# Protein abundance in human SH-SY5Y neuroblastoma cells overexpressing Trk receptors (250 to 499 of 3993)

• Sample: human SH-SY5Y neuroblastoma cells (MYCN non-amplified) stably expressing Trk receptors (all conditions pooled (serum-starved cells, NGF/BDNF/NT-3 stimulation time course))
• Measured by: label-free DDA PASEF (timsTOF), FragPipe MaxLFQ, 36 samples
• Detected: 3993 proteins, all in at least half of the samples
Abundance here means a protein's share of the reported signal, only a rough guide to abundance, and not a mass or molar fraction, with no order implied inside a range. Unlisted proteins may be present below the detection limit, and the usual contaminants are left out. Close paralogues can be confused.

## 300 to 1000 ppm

| Symbol | Name |
| --- | --- |
| ACAA2 | 3-ketoacyl-CoA thiolase, mitochondrial |
| ACLY | ATP-citrate synthase |
| ACTN1 | Alpha-actinin-1 |
| ACTN4 | Alpha-actinin-4 |
| ACTR3 | Actin-related protein 3 |
| ADRM1 | Proteasomal ubiquitin receptor ADRM1 |
| AHSA1 | Activator of 90 kDa heat shock protein ATPase homolog 1 |
| AK2 | Adenylate kinase 2, mitochondrial |
| ANP32E | Acidic leucine-rich nuclear phosphoprotein 32 family member E |
| ANXA5 | Annexin A5 |
| APEX1 | DNA repair nuclease/redox regulator APEX1 |
| ARL8A | ADP-ribosylation factor-like protein 8A |
| ARPC1A | Actin-related protein 2/3 complex subunit 1A |
| ARPC1B | Actin-related protein 2/3 complex subunit 1B |
| ARPC4 | Actin-related protein 2/3 complex subunit 4 |
| ATIC | Bifunctional purine biosynthesis protein ATIC |
| ATP2A2 | Sarcoplasmic/endoplasmic reticulum calcium ATPase 2 |
| ATP5F1A | ATP synthase F(1) complex subunit alpha, mitochondrial |
| ATP5MG | ATP synthase F(0) complex subunit g, mitochondrial |
| ATP5PB | ATP synthase peripheral stalk subunit b, mitochondrial |
| ATP5PO | ATP synthase peripheral stalk subunit OSCP, mitochondrial |
| BCAP31 | B-cell receptor-associated protein 31 |
| BCAS2 | Pre-mRNA-splicing factor SPF27 |
| BCLAF1 | Bcl-2-associated transcription factor 1 |
| BLVRA | Biliverdin reductase A |
| BRIX1 | Ribosome biogenesis protein BRX1 homolog |
| BTF3L4 | Transcription factor BTF3 homolog 4 |
| CACTIN | Splicing factor Cactin |
| CAND1 | Cullin-associated NEDD8-dissociated protein 1 |
| CANX | Calnexin |
| CAP1 | Adenylyl cyclase-associated protein 1 |
| CAPRIN1 | Caprin-1 |
| CAPZA1 | F-actin-capping protein subunit alpha-1 |
| CARHSP1 | Calcium-regulated heat-stable protein 1 |
| CCT4 | T-complex protein 1 subunit delta |
| CCT8 | T-complex protein 1 subunit theta |
| CDK1 | Cyclin-dependent kinase 1 |
| CDK6 | Cyclin-dependent kinase 6 |
| CEP170 | Centrosomal protein of 170 kDa |
| CKB | Creatine kinase B-type |
| CLIP2 | CAP-Gly domain-containing linker protein 2 |
| CLTA | Clathrin light chain A |
| COPA | Coatomer subunit alpha |
| COX4I1 | Cytochrome c oxidase subunit 4 isoform 1, mitochondrial |
| COX6A1 | Cytochrome c oxidase subunit 6A1, mitochondrial |
| COX6C | Cytochrome c oxidase subunit 6C |
| CRIP2 | Cysteine-rich protein 2 |
| CSNK2A1 | Casein kinase II subunit alpha |
| CSNK2B | Casein kinase II subunit beta |
| CSTF2 | Cleavage stimulation factor subunit 2 |
| CTSB | Cathepsin B |
| DARS1 | Aspartate--tRNA ligase, cytoplasmic |
| DBI | Acyl-CoA-binding protein |
| DDT | D-dopachrome decarboxylase |
| DDX17 | Probable ATP-dependent RNA helicase DDX17 |
| DDX21 | Nucleolar RNA helicase 2 |
| DDX6 | Probable ATP-dependent RNA helicase DDX6 |
| DOCK4 | Dedicator of cytokinesis protein 4 |
| DUT | Deoxyuridine 5'-triphosphate nucleotidohydrolase, mitochondrial |
| DYNC1I2 | Cytoplasmic dynein 1 intermediate chain 2 |
| DYNLRB1 | Dynein light chain roadblock-type 1 |
| EEF1B2 | Elongation factor 1-beta |
| EEF1D | Elongation factor 1-delta |
| EIF1AX | Eukaryotic translation initiation factor 1A, X-chromosomal |
| EIF2S1 | Eukaryotic translation initiation factor 2 subunit 1 |
| EIF2S3 | Eukaryotic translation initiation factor 2 subunit 3 |
| EIF3A | Eukaryotic translation initiation factor 3 subunit A |
| EIF3I | Eukaryotic translation initiation factor 3 subunit I |
| EIF3M | Eukaryotic translation initiation factor 3 subunit M |
| EIF4B | Eukaryotic translation initiation factor 4B |
| EIF4E | Eukaryotic translation initiation factor 4E |
| EIF4G1 | Eukaryotic translation initiation factor 4 gamma 1 |
| EIF4H | Eukaryotic translation initiation factor 4H |
| EIF6 | Eukaryotic translation initiation factor 6 |
| ELAVL1 | ELAV-like protein 1 |
| EWSR1 | RNA-binding protein EWS |
| EZR | Ezrin |
| FBL | rRNA 2'-O-methyltransferase fibrillarin |
| FDPS | Farnesyl pyrophosphate synthase |
| FERMT2 | Fermitin family homolog 2 |
| FLNA | Filamin-A |
| FLOT1 | Flotillin-1 |
| FMC1 | Protein FMC1 homolog |
| FUBP3 | Far upstream element-binding protein 3 |
| G3BP1 | Ras GTPase-activating protein-binding protein 1 |
| GART | Trifunctional purine biosynthetic protein adenosine-3 |
| GDI2 | Rab GDP dissociation inhibitor beta |
| GTF2I | General transcription factor II-I |
| H1-0 | Histone H1.0 |
| H1-4 | Histone H1.4 |
| H2AZ1 | Histone H2A.Z |
| HDAC2 | Histone deacetylase 2 |
| HMGN2 | Non-histone chromosomal protein HMG-17 |
| HNRNPR | Heterogeneous nuclear ribonucleoprotein R |
| HNRNPUL1 | Heterogeneous nuclear ribonucleoprotein U-like protein 1 |
| HSD17B10 | 3-hydroxyacyl-CoA dehydrogenase type-2 |
| HSPA4 | Heat shock 70 kDa protein 4 |
| IMPDH2 | Inosine-5'-monophosphate dehydrogenase 2 |
| INTS2 | Integrator complex subunit 2 |
| JPT1 | Jupiter microtubule associated homolog 1 |
| KARS1 | Lysine--tRNA ligase |
| KHSRP | Far upstream element-binding protein 2 |
| LRPPRC | Leucine-rich PPR motif-containing protein, mitochondrial |
| LRRC47 | Leucine-rich repeat-containing protein 47 |
| LSM8 | U6 snRNA-associated Sm-like protein LSm8 |
| MAGED2 | Melanoma-associated antigen D2 |
| MAP1B | Microtubule-associated protein 1B |
| MAPK1IP1L | MAPK-interacting and spindle-stabilizing protein-like |
| MARS1 | Methionine--tRNA ligase, cytoplasmic |
| MCM6 | DNA replication licensing factor MCM6 |
| MDH1 | Malate dehydrogenase, cytoplasmic |
| MGST3 | Glutathione S-transferase 3, mitochondrial |
| MIF | Macrophage migration inhibitory factor |
| MTHFD1 | C-1-tetrahydrofolate synthase, cytoplasmic |
| MUC16 | Mucin-16 |
| MYDGF | Myeloid-derived growth factor |
| MYH10 | Myosin-10 |
| MYL12B | Myosin regulatory light chain 12B |
| MYL6 | Myosin light polypeptide 6 |
| NACA | Nascent polypeptide-associated complex subunit alpha, muscle-specific form |
| NDUFA5 | NADH dehydrogenase [ubiquinone] 1 alpha subcomplex subunit 5 |
| NDUFB9 | NADH dehydrogenase [ubiquinone] 1 beta subcomplex subunit 9 |
| NES | Nestin |
| NOLC1 | Nucleolar and coiled-body phosphoprotein 1 |
| NSDHL | Sterol-4-alpha-carboxylate 3-dehydrogenase, decarboxylating |
| NUDC | Nuclear migration protein nudC |
| NUDT21 | Cleavage and polyadenylation specificity factor subunit 5 |
| NUMA1 | Nuclear mitotic apparatus protein 1 |
| NUTF2 | Nuclear transport factor 2 |
| PA2G4 | Proliferation-associated protein 2G4 |
| PAK2 | Serine/threonine-protein kinase PAK 2 |
| PCBP2 | Poly(rC)-binding protein 2 |
| PCNP | PEST proteolytic signal-containing nuclear protein |
| PEBP1 | Phosphatidylethanolamine-binding protein 1 |
| PFDN2 | Prefoldin subunit 2 |
| PHB1 | Prohibitin 1 |
| PHGDH | D-3-phosphoglycerate dehydrogenase |
| PNPO | Pyridoxine-5'-phosphate oxidase |
| POLR1G | DNA-directed RNA polymerase I subunit RPA34 |
| PPA1 | Inorganic pyrophosphatase |
| PPM1G | Protein phosphatase 1G |
| PPP2R1A | Serine/threonine-protein phosphatase 2A 65 kDa regulatory subunit A alpha isoform |
| PRDX2 | Peroxiredoxin-2 |
| PRDX3 | Thioredoxin-dependent peroxide reductase, mitochondrial |
| PRKCSH | Glucosidase 2 subunit beta |
| PRKDC | DNA-dependent protein kinase catalytic subunit |
| PSAP | Prosaposin |
| PSMA5 | Proteasome subunit alpha type-5 |
| PSMA6 | Proteasome subunit alpha type-6 |
| PSMA7 | Proteasome subunit alpha type-7 |
| PSMB1 | Proteasome subunit beta type-1 |
| PSMB7 | Proteasome subunit beta type-7 |
| PSMC2 | 26S proteasome regulatory subunit 7 |
| PSMD1 | 26S proteasome non-ATPase regulatory subunit 1 |
| PSMD14 | 26S proteasome non-ATPase regulatory subunit 14 |
| PSMD6 | 26S proteasome non-ATPase regulatory subunit 6 |
| PSME1 | Proteasome activator complex subunit 1 |
| PTRH2 | Peptidyl-tRNA hydrolase 2, mitochondrial |
| RAB11B | Ras-related protein Rab-11B |
| RAB7A | Ras-related protein Rab-7a |
| RAC1 | Ras-related C3 botulinum toxin substrate 1 |
| RALY | RNA-binding protein Raly |
| RBBP4 | Histone-binding protein RBBP4 |
| RBBP7 | Histone-binding protein RBBP7 |
| RBM3 | RNA-binding protein 3 |
| RBM39 | RNA-binding protein 39 |
| RBM8A | RNA-binding protein 8A |
| RBX1 | E3 ubiquitin-protein ligase RBX1 |
| RCC2 | Protein RCC2 |
| RNPS1 | RNA-binding protein with serine-rich domain 1 |
| RPL10 | Large ribosomal subunit protein uL16 |
| RPL12 | Large ribosomal subunit protein uL11 |
| RPL18A | Large ribosomal subunit protein eL20 |
| RPL23 | Large ribosomal subunit protein uL14 |
| RPL23A | Large ribosomal subunit protein uL23 |
| RPL26 | Large ribosomal subunit protein uL24 |
| RPL34 | Large ribosomal subunit protein eL34 |
| RPL35A | Large ribosomal subunit protein eL33 |
| RPL36 | Large ribosomal subunit protein eL36 |
| RPL37A | Large ribosomal subunit protein eL43 |
| RPL39 | Large ribosomal subunit protein eL39 |
| RPL5 | Large ribosomal subunit protein uL18 |
| RPN1 | Dolichyl-diphosphooligosaccharide--protein glycosyltransferase subunit 1 |
| RPS14 | Small ribosomal subunit protein uS11 |
| RPS16 | Small ribosomal subunit protein uS9 |
| RPS17 | Small ribosomal subunit protein eS17 |
| RPS19 | Small ribosomal subunit protein eS19 |
| RPS26 | Small ribosomal subunit protein eS26 |
| RPS27 | Small ribosomal subunit protein eS27 |
| RPS4X | Small ribosomal subunit protein eS4, X isoform |
| RPS5 | Small ribosomal subunit protein uS7 |
| RPS7 | Small ribosomal subunit protein eS7 |
| RTL1 | Retrotransposon-like protein 1 |
| RTN4 | Reticulon-4 |
| RUVBL1 | RuvB-like 1 |
| RUVBL2 | RuvB-like 2 |
| S100A10 | Protein S100-A10 |
| SAFB | Scaffold attachment factor B1 |
| SEPTIN2 | Septin-2 |
| SEPTIN7 | Septin-7 |
| SET | Protein SET |
| SF1 | Splicing factor 1 |
| SF3A1 | Splicing factor 3A subunit 1 |
| SF3A3 | Splicing factor 3A subunit 3 |
| SF3B1 | Splicing factor 3B subunit 1 |
| SF3B2 | Splicing factor 3B subunit 2 |
| SH3BGRL3 | SH3 domain-binding glutamic acid-rich-like protein 3 |
| SLC25A6 | ADP/ATP translocase 3 |
| SLIRP | SRA stem-loop-interacting RNA-binding protein, mitochondrial |
| SMARCA5 | SWI/SNF-related matrix-associated actin-dependent regulator of chromatin subfamily A member 5 |
| SND1 | Staphylococcal nuclease domain-containing protein 1 |
| SNRNP200 | U5 small nuclear ribonucleoprotein 200 kDa helicase |
| SNRNP40 | U5 small nuclear ribonucleoprotein 40 kDa protein |
| SNRNP70 | U1 small nuclear ribonucleoprotein 70 kDa |
| SNU13 | NHP2-like protein 1 |
| SORD | Sorbitol dehydrogenase |
| SPTBN1 | Spectrin beta chain, non-erythrocytic 1 |
| SSB | Lupus La protein |
| SSBP1 | Single-stranded DNA-binding protein, mitochondrial |
| ST13 | Hsc70-interacting protein |
| STIP1 | Stress-induced-phosphoprotein 1 |
| STOML2 | Stomatin-like protein 2, mitochondrial |
| SUMO2 | Small ubiquitin-related modifier 2 |
| SYNCRIP | Heterogeneous nuclear ribonucleoprotein Q |
| SYVN1 | E3 ubiquitin-protein ligase synoviolin |
| TAF15 | TATA-binding protein-associated factor 2N |
| TAGLN2 | Transgelin-2 |
| TFRC | Transferrin receptor protein 1 |
| THRAP3 | Thyroid hormone receptor-associated protein 3 |
| TLN1 | Talin-1 |
| TMED2 | Transmembrane emp24 domain-containing protein 2 |
| TPM1 | Tropomyosin alpha-1 chain |
| TPP1 | Tripeptidyl-peptidase 1 |
| TPT1 | Translationally-controlled tumor protein |
| TUBA1A | Tubulin alpha-1A chain |
| TUBB4A | Tubulin beta-4A chain |
| TXNDC17 | Thioredoxin domain-containing protein 17 |
| UBA1 | Ubiquitin-like modifier-activating enzyme 1 |
| UBE2I | SUMO-conjugating enzyme UBC9 |
| UBQLN4 | Ubiquilin-4 |
| UBXN1 | UBX domain-containing protein 1 |
| UQCRH | Cytochrome b-c1 complex subunit 6, mitochondrial |
| USP5 | Ubiquitin carboxyl-terminal hydrolase 5 |
| VDAC1 | Non-selective voltage-gated ion channel VDAC1 |
| VPS4B | Vacuolar protein sorting-associated protein 4B |
| WARS1 | Tryptophan--tRNA ligase, cytoplasmic |
| WDR1 | WD repeat-containing protein 1 |
| XRCC5 | X-ray repair cross-complementing protein 5 |
| XRCC6 | X-ray repair cross-complementing protein 6 |
| YWHAQ | 14-3-3 protein theta |